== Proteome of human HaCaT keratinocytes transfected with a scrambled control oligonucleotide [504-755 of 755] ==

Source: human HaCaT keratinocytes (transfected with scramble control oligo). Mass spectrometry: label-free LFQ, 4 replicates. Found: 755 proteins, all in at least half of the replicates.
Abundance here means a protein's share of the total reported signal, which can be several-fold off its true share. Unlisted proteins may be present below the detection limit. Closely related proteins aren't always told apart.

CNBP (CCHC-type zinc finger nucleic acid binding protein): 140 ppm; TCEA1 (Transcription elongation factor A protein 1): 140 ppm; PFDN2 (Prefoldin subunit 2): 140 ppm; OLA1 (Obg-like ATPase 1): 140 ppm; GOT1 (Aspartate aminotransferase, cytoplasmic): 140 ppm; S100A6 (Protein S100-A6): 140 ppm; CTSD (Cathepsin D): 140 ppm; KARS1 (Lysine--tRNA ligase): 130 ppm; RCC2 (Protein RCC2): 130 ppm; EIF3I (Eukaryotic translation initiation factor 3 subunit I): 130 ppm; ASS1 (Argininosuccinate synthase): 130 ppm; SARNP (SAP domain-containing ribonucleoprotein): 130 ppm; ITPA (Inosine triphosphate pyrophosphatase): 130 ppm; RNPS1 (RNA-binding protein with serine-rich domain 1): 130 ppm; IDH1 (Isocitrate dehydrogenase [NADP] cytoplasmic): 130 ppm; GOT2 (Aspartate aminotransferase, mitochondrial): 130 ppm; H2AC7 (Histone H2A type 1-D): 130 ppm; SRSF10 (Serine/arginine-rich splicing factor 10): 130 ppm; ACAT2 (Acetyl-CoA acetyltransferase, cytosolic): 130 ppm; VBP1 (Prefoldin subunit 3): 130 ppm; TFRC (Transferrin receptor protein 1): 130 ppm; MCM4 (DNA replication licensing factor MCM4): 130 ppm; SNRNP70 (U1 small nuclear ribonucleoprotein 70 kDa): 130 ppm; PSMB6 (Proteasome subunit beta type-6): 120 ppm; CPSF6 (Cleavage and polyadenylation specificity factor subunit 6): 120 ppm; TNC (Tenascin): 120 ppm; PSMC1 (26S proteasome regulatory subunit 4): 120 ppm; SUB1 (Activated RNA polymerase II transcriptional coactivator p15): 120 ppm.
COX5B (Cytochrome c oxidase subunit 5B, mitochondrial): 120 ppm; TUBB3 (Tubulin beta-3 chain): 120 ppm; KIF5B (Kinesin-1 heavy chain): 120 ppm; NOP2 (28S rRNA (cytosine(4447)-C(5))-methyltransferase): 120 ppm; PML (Protein PML): 120 ppm; DYNLRB1/DYNLRB2 (Dynein light chain roadblock-type 1): 120 ppm; EHD1 (EH domain-containing protein 1): 120 ppm; GLRX3 (Glutaredoxin-3): 120 ppm; DNAJA1 (DnaJ homolog subfamily A member 1): 120 ppm; ARPC5L (Actin-related protein 2/3 complex subunit 5-like protein): 120 ppm; PSMC6 (26S proteasome regulatory subunit 10B): 110 ppm; NUDT5 (ADP-sugar pyrophosphatase): 110 ppm; GSTO1 (Glutathione S-transferase omega-1): 110 ppm; NQO1 (NAD(P)H dehydrogenase [quinone] 1): 110 ppm; DNAJA2 (DnaJ homolog subfamily A member 2): 110 ppm; UBE2L3/UBE2L5 (Ubiquitin-conjugating enzyme E2 L3): 110 ppm; RCC1 (Regulator of chromosome condensation): 110 ppm; DIAPH1 (Protein diaphanous homolog 1): 110 ppm; SLC1A5 (Neutral amino acid transporter B(0)): 110 ppm; CAV1 (Caveolin-1): 110 ppm; NUTF2 (Nuclear transport factor 2): 110 ppm; PDAP1 (28 kDa heat- and acid-stable phosphoprotein): 110 ppm; SUGT1 (Protein SGT1 homolog): 110 ppm; SSRP1 (FACT complex subunit SSRP1): 110 ppm; AKR1C2/AKR1C1 (Aldo-keto reductase family 1 member C2): 110 ppm; EPB41L1 (Band 4.1-like protein 1): 110 ppm; BLVRB (Flavin reductase (NADPH)): 110 ppm; HYPK (Huntingtin-interacting protein K): 110 ppm.
SRSF9 (Serine/arginine-rich splicing factor 9): 110 ppm; AHSA1 (Activator of 90 kDa heat shock protein ATPase homolog 1): 110 ppm; STAU1 (Double-stranded RNA-binding protein Staufen homolog 1): 110 ppm; FEN1 (Flap endonuclease 1): 110 ppm; API5 (Apoptosis inhibitor 5): 110 ppm; ACAT1 (Acetyl-CoA acetyltransferase, mitochondrial): 100 ppm; MKI67 (Proliferation marker protein Ki-67): 100 ppm; TRA2B (Transformer-2 protein homolog beta): 100 ppm; HSP90AB2P (Putative heat shock protein HSP 90-beta 2): 100 ppm; RRBP1 (Ribosome-binding protein 1): 100 ppm; SRRM2 (Serine/arginine repetitive matrix protein 2): 100 ppm; DDX3X (ATP-dependent RNA helicase DDX3X): 100 ppm; FUBP3 (Far upstream element-binding protein 3): 100 ppm; CANX (Calnexin): 99 ppm; DBNL (Drebrin-like protein): 99 ppm; RALB/RALA (Ras-related protein Ral-B): 98 ppm; PSMA2 (Proteasome subunit alpha type-2): 98 ppm; TPR (Nucleoprotein TPR): 97 ppm; CMPK1 (UMP-CMP kinase): 97 ppm; PAFAH1B2 (Platelet-activating factor acetylhydrolase IB subunit alpha2): 97 ppm; CNN3 (Calponin-3): 97 ppm; MRPL12 (Large ribosomal subunit protein bL12m): 96 ppm; TOMM34 (Mitochondrial import receptor subunit TOM34): 95 ppm; NARS1 (Asparagine--tRNA ligase, cytoplasmic): 95 ppm; VPS4B (Vacuolar protein sorting-associated protein 4B): 95 ppm; RAB7A (Ras-related protein Rab-7a): 95 ppm; ARPC4 (Actin-related protein 2/3 complex subunit 4): 94 ppm; RANGAP1 (Ran GTPase-activating protein 1): 93 ppm.
RAB11A/RAB11B (Ras-related protein Rab-11A): 93 ppm; CBR3 (Carbonyl reductase [NADPH] 3): 93 ppm; RRS1 (Ribosome biogenesis regulatory protein homolog): 93 ppm; U2AF2 (Splicing factor U2AF 65 kDa subunit): 93 ppm; EIF3H (Eukaryotic translation initiation factor 3 subunit H): 92 ppm; CHCHD3 (MICOS complex subunit MIC19): 92 ppm; TUBA4A (Tubulin alpha-4A chain): 92 ppm; PABPN1 (Polyadenylate-binding protein 2): 91 ppm; ACP1 (Low molecular weight phosphotyrosine protein phosphatase): 91 ppm; ADSS2 (Adenylosuccinate synthetase isozyme 2): 90 ppm; SARG (Specifically androgen-regulated gene protein): 89 ppm; PSMC2 (26S proteasome regulatory subunit 7): 89 ppm; ILF2 (Interleukin enhancer-binding factor 2): 88 ppm; CLTB (Clathrin light chain B): 88 ppm; TARDBP (TAR DNA-binding protein 43): 88 ppm; H1-10 (Histone H1.10): 87 ppm; BCAP31 (B-cell receptor-associated protein 31): 87 ppm; IMMT (MICOS complex subunit MIC60): 86 ppm; MCM7 (DNA replication licensing factor MCM7): 86 ppm; ERP44 (Endoplasmic reticulum resident protein 44): 85 ppm; DDX46 (Probable ATP-dependent RNA helicase DDX46): 85 ppm; CHMP1A (Charged multivesicular body protein 1a): 85 ppm; CDV3 (Protein CDV3 homolog): 85 ppm; SARS1 (Serine--tRNA ligase, cytoplasmic): 84 ppm; NUMA1 (Nuclear mitotic apparatus protein 1): 84 ppm; S100A2 (S100 calcium binding protein A2): 84 ppm; CHORDC1 (Cysteine and histidine-rich domain-containing protein 1): 84 ppm; JPT2 (Jupiter microtubule associated homolog 2): 84 ppm.
ATXN2L (Ataxin-2-like protein): 83 ppm; HADHB (Trifunctional enzyme subunit beta, mitochondrial): 82 ppm; H2AC18/H2AC20 (Histone H2A type 2-A): 81 ppm; RBM39 (RNA-binding protein 39): 81 ppm; CYCS (Cytochrome c): 81 ppm; PACSIN2 (Protein kinase C and casein kinase substrate in neurons protein 2): 80 ppm; PSMD7 (26S proteasome non-ATPase regulatory subunit 7): 80 ppm; NAMPT (Nicotinamide phosphoribosyltransferase): 80 ppm; MAT2B (Methionine adenosyltransferase 2 subunit beta): 79 ppm; UBE2M (NEDD8-conjugating enzyme Ubc12): 79 ppm; ACTR2 (Actin-related protein 2): 79 ppm; TFAM (Transcription factor A, mitochondrial): 78 ppm; UBXN1 (UBX domain-containing protein 1): 76 ppm; RAP1B/RAP1A/RAP1BL (Ras-related protein Rap-1b): 76 ppm; TARS1 (Threonine--tRNA ligase 1, cytoplasmic): 76 ppm; LRRFIP1 (Leucine-rich repeat flightless-interacting protein 1): 76 ppm; PGRMC1 (Membrane-associated progesterone receptor component 1): 76 ppm; ELOB (Elongin-B): 75 ppm; PRDX3 (Thioredoxin-dependent peroxide reductase, mitochondrial): 75 ppm; TUBB4A (Tubulin beta-4A chain): 74 ppm; UQCRC1 (Cytochrome b-c1 complex subunit 1, mitochondrial): 74 ppm; EEF1E1 (Eukaryotic translation elongation factor 1 epsilon-1): 74 ppm; PNN (Pinin): 73 ppm; ACIN1 (Apoptotic chromatin condensation inducer in the nucleus): 71 ppm; NIFK (MKI67 FHA domain-interacting nucleolar phosphoprotein): 71 ppm; TOP1 (DNA topoisomerase 1): 71 ppm; PPP2R1A (Serine/threonine-protein phosphatase 2A 65 kDa regulatory subunit A alpha isoform): 69 ppm; DYNC1H1 (Cytoplasmic dynein 1 heavy chain 1): 69 ppm.
TGFBI (Transforming growth factor-beta-induced protein ig-h3): 69 ppm; TOMM70 (Mitochondrial import receptor subunit TOM70): 68 ppm; LRRC47 (Leucine-rich repeat-containing protein 47): 68 ppm; TPD52 (Tumor protein D52): 68 ppm; ARPC3 (Actin-related protein 2/3 complex subunit 3): 68 ppm; PSMD11 (26S proteasome non-ATPase regulatory subunit 11): 66 ppm; STK24/STK26 (Serine/threonine-protein kinase 24): 66 ppm; CKS1B (Cyclin-dependent kinases regulatory subunit 1): 65 ppm; ATP6V1E1 (V-type proton ATPase subunit E 1): 65 ppm; PLPBP (Pyridoxal phosphate homeostasis protein): 64 ppm; ATOX1 (Copper transport protein ATOX1): 64 ppm; CNDP2 (Cytosolic non-specific dipeptidase): 64 ppm; APRT (Adenine phosphoribosyltransferase): 63 ppm; PSMA4 (Proteasome subunit alpha type-4): 63 ppm; MISP (Mitotic interactor and substrate of PLK1): 62 ppm; PHF5A (PHD finger-like domain-containing protein 5A): 62 ppm; SRSF11 (Serine/arginine-rich splicing factor 11): 61 ppm; SMC2 (Structural maintenance of chromosomes protein 2): 60 ppm; RRP12 (RRP12-like protein): 60 ppm; EEF1A2 (Elongation factor 1-alpha 2): 60 ppm; MBNL1 (Muscleblind-like protein 1): 59 ppm; PKP2 (Plakophilin-2): 59 ppm; PCNP (PEST proteolytic signal-containing nuclear protein): 59 ppm; COX6C (Cytochrome c oxidase subunit 6C): 59 ppm; CSDE1 (Cold shock domain-containing protein E1): 59 ppm; PFDN5 (Prefoldin subunit 5): 57 ppm; SMC4 (Structural maintenance of chromosomes protein 4): 57 ppm; SBDS (Ribosome maturation protein SBDS): 56 ppm.
SPATS2L (SPATS2-like protein): 56 ppm; DPY30 (Protein dpy-30 homolog): 56 ppm; FGFBP1 (Fibroblast growth factor-binding protein 1): 55 ppm; EIF1AX/EIF1AY (Eukaryotic translation initiation factor 1A, X-chromosomal): 55 ppm; DNAJC8 (DnaJ homolog subfamily C member 8): 55 ppm; ARPC5 (Actin-related protein 2/3 complex subunit 5): 55 ppm; B2M (Beta-2-microglobulin): 55 ppm; ATAD3B (ATPase family AAA domain-containing protein 3B): 54 ppm; GTF2F1 (General transcription factor IIF subunit 1): 54 ppm; CDC5L (Cell division cycle 5-like protein): 53 ppm; EIF2S1 (Eukaryotic translation initiation factor 2 subunit 1): 53 ppm; PGLS (6-phosphogluconolactonase): 52 ppm; BAG3 (BAG family molecular chaperone regulator 3): 52 ppm; TPM1 (Tropomyosin alpha-1 chain): 50 ppm; IFI16 (Gamma-interferon-inducible protein 16): 49 ppm; PSMC5 (26S proteasome regulatory subunit 8): 48 ppm; DNAJC19 (Mitochondrial import inner membrane translocase subunit TIM14): 48 ppm; DNAJC7 (DnaJ homolog subfamily C member 7): 46 ppm; ACTR1A/ACTR1B (Alpha-centractin): 46 ppm; LAP3 (Cytosol aminopeptidase): 45 ppm; RARS1 (Arginine--tRNA ligase, cytoplasmic): 45 ppm; FOXK1 (Forkhead box protein K1): 43 ppm; NHERF1 (Na(+)/H(+) exchange regulatory cofactor NHE-RF1): 43 ppm; GART (Trifunctional purine biosynthetic protein adenosine-3): 42 ppm; SERPINB13 (Serpin B13): 42 ppm; TNKS1BP1 (182 kDa tankyrase-1-binding protein): 41 ppm; CA2 (Carbonic anhydrase 2): 41 ppm; PSMC4 (26S proteasome regulatory subunit 6B): 40 ppm.
LUC7L3 (Luc7-like protein 3): 40 ppm; SURF6 (Surfeit locus protein 6): 39 ppm; LRPPRC (Leucine-rich PPR motif-containing protein, mitochondrial): 39 ppm; ISG15 (Ubiquitin-like protein ISG15): 37 ppm; RBM8A (RNA-binding protein 8A): 37 ppm; PIN1 (Peptidyl-prolyl cis-trans isomerase NIMA-interacting 1): 37 ppm; FARSB (Phenylalanine--tRNA ligase beta subunit): 36 ppm; ARPC1B (Actin-related protein 2/3 complex subunit 1B): 35 ppm; NUDT21 (Cleavage and polyadenylation specificity factor subunit 5): 35 ppm; AK4 (Adenylate kinase 4, mitochondrial): 35 ppm; LSM5 (U6 snRNA-associated Sm-like protein LSm5): 34 ppm; CTSB (Cathepsin B): 34 ppm; TXNDC5 (Thioredoxin domain-containing protein 5): 34 ppm; THBS1 (Thrombospondin-1): 33 ppm; AARS1 (Alanine--tRNA ligase, cytoplasmic): 33 ppm; SEPTIN2 (Septin-2): 32 ppm; RAB1B/RAB1C (Ras-related protein Rab-1B): 32 ppm; BTF3L4 (Transcription factor BTF3 homolog 4): 32 ppm; PURB (Transcriptional regulator protein Pur-beta): 31 ppm; YARS1 (Tyrosine--tRNA ligase, cytoplasmic): 30 ppm; CSE1L (Exportin-2): 30 ppm; DCTN2 (Dynactin subunit 2): 30 ppm; UPF1 (Regulator of nonsense transcripts 1): 29 ppm; HSD17B4 (Peroxisomal multifunctional enzyme type 2): 28 ppm; CCDC6 (Coiled-coil domain-containing protein 6): 27 ppm; ATG3 (Ubiquitin-like-conjugating enzyme ATG3): 27 ppm; PDCD5 (Programmed cell death protein 5): 26 ppm; CDH1 (Cadherin-1): 25 ppm.
CLNS1A (Methylosome subunit pICln): 25 ppm; CCDC86 (Coiled-coil domain-containing protein 86): 25 ppm; GNG12 (Guanine nucleotide-binding protein G(I)/G(S)/G(O) subunit gamma-12): 25 ppm; SORD (Sorbitol dehydrogenase): 25 ppm; PRPF3 (U4/U6 small nuclear ribonucleoprotein Prp3): 25 ppm; COL17A1 (Collagen alpha-1(XVII) chain): 25 ppm; REXO2 (Oligoribonuclease, mitochondrial): 24 ppm; HADHA (Trifunctional enzyme subunit alpha, mitochondrial): 24 ppm; DNAJC9 (DnaJ homolog subfamily C member 9): 24 ppm; BZW2 (eIF5-mimic protein 1): 24 ppm; ADAR (Double-stranded RNA-specific adenosine deaminase): 23 ppm; ANXA4 (Annexin A4): 23 ppm; EMD (Emerin): 23 ppm; DKC1 (H/ACA ribonucleoprotein complex subunit DKC1): 23 ppm; RAE1 (mRNA export factor RAE1): 22 ppm; FAM120A (Constitutive coactivator of PPAR-gamma-like protein 1): 22 ppm; SNX12 (Sorting nexin-12): 22 ppm; MCM2 (DNA replication licensing factor MCM2): 22 ppm; RAB5C/RAB5A (Ras-related protein Rab-5C): 21 ppm; TRIM25 (E3 ubiquitin/ISG15 ligase TRIM25): 20 ppm; METAP2 (Methionine aminopeptidase 2): 20 ppm; DRAP1 (Dr1-associated corepressor): 19 ppm; TUBA1C (Tubulin alpha-1C chain): 19 ppm; XRN2 (5'-3' exoribonuclease 2): 19 ppm; MRTO4 (mRNA turnover protein 4 homolog): 18 ppm; SNRNP200 (U5 small nuclear ribonucleoprotein 200 kDa helicase): 17 ppm; NOP58 (Nucleolar protein 58): 17 ppm; MTAP (S-methyl-5'-thioadenosine phosphorylase): 13 ppm.